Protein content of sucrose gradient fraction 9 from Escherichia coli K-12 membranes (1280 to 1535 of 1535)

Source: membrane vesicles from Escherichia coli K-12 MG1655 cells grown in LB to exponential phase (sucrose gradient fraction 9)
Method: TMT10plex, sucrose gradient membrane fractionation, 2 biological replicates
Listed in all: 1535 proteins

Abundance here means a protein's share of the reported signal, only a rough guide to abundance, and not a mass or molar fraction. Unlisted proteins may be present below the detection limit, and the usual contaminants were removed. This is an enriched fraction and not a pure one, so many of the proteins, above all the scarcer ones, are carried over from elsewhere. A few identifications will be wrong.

astC	43 ppm, detected in 1 of 2
purR	43 ppm
hcp	43 ppm
yffS	43 ppm
rimK	43 ppm
ruvA	43 ppm
nanM	43 ppm, detected in 1 of 2
ptsA	42 ppm
ypjD	42 ppm
lacZ	42 ppm
ibpB	42 ppm, detected in 1 of 2
fklB	42 ppm, detected in 1 of 2
aaeB	42 ppm
hisF	42 ppm, detected in 1 of 2
greA	41 ppm, detected in 1 of 2
bdcR	41 ppm, detected in 1 of 2
abpB	41 ppm, detected in 1 of 2
adiC	41 ppm
epmB	41 ppm
aegA	41 ppm
ais	41 ppm, detected in 1 of 2
tus	41 ppm, detected in 1 of 2
ybgI	41 ppm
hslR	41 ppm
clpP	41 ppm
prkB	40 ppm
truA	40 ppm
dsbC	40 ppm, detected in 1 of 2
yjhI	40 ppm
dusB	39 ppm
lgoR	39 ppm
yghU	39 ppm, detected in 1 of 2
trxB	39 ppm
abrB	39 ppm, detected in 1 of 2
smrA	39 ppm
nfuA	38 ppm
glcC	38 ppm, detected in 1 of 2
mdfA	38 ppm
yfeH	38 ppm
yafJ	38 ppm
yebZ	38 ppm
argA	38 ppm
truD	38 ppm
ispU	38 ppm, detected in 1 of 2
yjiK	38 ppm
ydiK	37 ppm
yigI	37 ppm, detected in 1 of 2
ypfH	37 ppm, detected in 1 of 2
yigB	37 ppm
trmB	37 ppm
yehS	37 ppm, detected in 1 of 2
sbcD	37 ppm
ymiA	37 ppm
recT	37 ppm
gshB	37 ppm
sieB	37 ppm
yihX	36 ppm, detected in 1 of 2
ccmA	36 ppm
mtfA	36 ppm, detected in 1 of 2
glaH	36 ppm
yhbX	36 ppm
gadE	35 ppm, detected in 1 of 2
yeaD	35 ppm
nanY	35 ppm, detected in 1 of 2
potD	35 ppm
bglH	35 ppm, detected in 1 of 2
hcaT	34 ppm
yihF	34 ppm
argR	34 ppm
ydeM	34 ppm, detected in 1 of 2
metF	34 ppm
xthA	33 ppm, detected in 1 of 2
yciT	33 ppm
nnr	33 ppm
appC	33 ppm
nudK	32 ppm, detected in 1 of 2
nfsB	32 ppm
intF	32 ppm, detected in 1 of 2
dsdC	32 ppm
thiM	32 ppm, detected in 1 of 2
nudC	32 ppm
osmC	32 ppm, detected in 1 of 2
yjiR	32 ppm
pgaB	32 ppm, detected in 1 of 2
idnO	32 ppm
yehX	32 ppm
gutQ	32 ppm
cohE	31 ppm
ycaP	31 ppm
nikD	31 ppm
ynjF	31 ppm
dcm	31 ppm
ghrA	31 ppm
lsrD	31 ppm
yqeJ	30 ppm
argI	30 ppm
fepB	29 ppm, detected in 1 of 2
hybE	29 ppm, detected in 1 of 2
mltF	29 ppm
mobA	29 ppm
gpsA	29 ppm
decR	28 ppm
ynjD	28 ppm
trg	28 ppm, detected in 1 of 2
xylR	28 ppm
yfiL	28 ppm, detected in 1 of 2
plsY	28 ppm
apaG	28 ppm
gmk	28 ppm
ybaE	28 ppm
entS	27 ppm
malI	27 ppm
menC	27 ppm
yegS	27 ppm
yqeC	27 ppm, detected in 1 of 2
ycgB	27 ppm
leuE	27 ppm
nudL	27 ppm, detected in 1 of 2
pnuC	26 ppm
hisH	26 ppm, detected in 1 of 2
yieP	26 ppm, detected in 1 of 2
anmK	26 ppm, detected in 1 of 2
fhuB	26 ppm
yneE	26 ppm
gloC	26 ppm, detected in 1 of 2
greB	26 ppm
pxpC	26 ppm
rpoH	26 ppm
feoA	26 ppm
yddA	26 ppm
ygfA	25 ppm
trkG	25 ppm
asd	25 ppm, detected in 1 of 2
yihN	25 ppm
yecR	25 ppm
glnE	25 ppm, detected in 1 of 2
mlaB	25 ppm, detected in 1 of 2
dmlA	25 ppm
azoR	25 ppm
rimL	25 ppm
yehY	24 ppm
srlR	24 ppm
potG	24 ppm
katE	24 ppm
trpC	24 ppm, detected in 1 of 2
ulaD	24 ppm, detected in 1 of 2
iclR	23 ppm
metR	23 ppm
hipA	23 ppm
yjeH	23 ppm
fepD	23 ppm
modE	23 ppm
fimC	23 ppm, detected in 1 of 2
yibT	23 ppm
rarD	23 ppm
ybiB	23 ppm
ybhM	22 ppm
yeeR	22 ppm
glcB	22 ppm
acrE	22 ppm
tehA	22 ppm
folX	21 ppm, detected in 1 of 2
yoaA	21 ppm, detected in 1 of 2
argE	21 ppm, detected in 1 of 2
ftnB	21 ppm
ribC	21 ppm
nudB	21 ppm
ybjN	21 ppm, detected in 1 of 2
cpdB	20 ppm, detected in 1 of 2
lpxP	20 ppm
wecH	20 ppm
yjjP	20 ppm
yiiG	20 ppm
dosC	20 ppm
mak	20 ppm, detected in 1 of 2
mdoD	19 ppm
sufD	19 ppm
relE	19 ppm
rpiR	19 ppm
yaaA	19 ppm, detected in 1 of 2
insG	19 ppm
edd	19 ppm, detected in 1 of 2
araE	19 ppm
xerD	19 ppm, detected in 1 of 2
galS	19 ppm, detected in 1 of 2
cusA	19 ppm
ypfN	18 ppm, detected in 1 of 2
talA	18 ppm
puuA	18 ppm, detected in 1 of 2
cho	18 ppm
pgrR	18 ppm, detected in 1 of 2
msrQ	17 ppm
ybhL	17 ppm
yhbE	17 ppm
nhaR	17 ppm
tsuA	17 ppm
aphA	17 ppm, detected in 1 of 2
rnhA	17 ppm, detected in 1 of 2
kdsD	17 ppm, detected in 1 of 2
mutY	17 ppm
eptA	16 ppm
selU	16 ppm
psuT	16 ppm
xylH	16 ppm
hha	16 ppm
mazG	16 ppm
ycbX	16 ppm
cysU	16 ppm
tdk	16 ppm
rdsA	15 ppm
chiP	15 ppm
dgt	15 ppm
fldA	14 ppm, detected in 1 of 2
qseB	14 ppm, detected in 1 of 2
rlmA	14 ppm, detected in 1 of 2
ilvD	14 ppm, detected in 1 of 2
bglA	14 ppm
cheA	14 ppm, detected in 1 of 2
galR	14 ppm, detected in 1 of 2
ypeA	14 ppm, detected in 1 of 2
yafP	13 ppm, detected in 1 of 2
pdeL	13 ppm, detected in 1 of 2
pepP	13 ppm, detected in 1 of 2
yhhS	13 ppm
ynjI	13 ppm, detected in 1 of 2
yeiQ	12 ppm
dacD	12 ppm, detected in 1 of 2
ppiA	12 ppm, detected in 1 of 2
gppA	12 ppm, detected in 1 of 2
dhaR	12 ppm, detected in 1 of 2
nimT	12 ppm
lspA	11 ppm
fhlA	11 ppm, detected in 1 of 2
mdtL	11 ppm, detected in 1 of 2
yjjW	11 ppm, detected in 1 of 2
ygiW	10 ppm, detected in 1 of 2
bioH	10 ppm, detected in 1 of 2
setB	10 ppm, detected in 1 of 2
exoX	10 ppm, detected in 1 of 2
yfiC	9.9 ppm, detected in 1 of 2
ogt	9.8 ppm
nrfD	9.3 ppm
ybeL	9.3 ppm, detected in 1 of 2
mmuP	8.9 ppm
ybaB	8.8 ppm, detected in 1 of 2
yjeJ	8.5 ppm, detected in 1 of 2
scpB	8.3 ppm, detected in 1 of 2
motB	7.7 ppm, detected in 1 of 2
fdhF	7.7 ppm, detected in 1 of 2
pitB	7.7 ppm, detected in 1 of 2
msrA	7.6 ppm, detected in 1 of 2
purF	6.8 ppm, detected in 1 of 2
casC	6.8 ppm, detected in 1 of 2
yecM	5 ppm, detected in 1 of 2
dusC	3.7 ppm, detected in 1 of 2
recB	3.7 ppm, detected in 1 of 2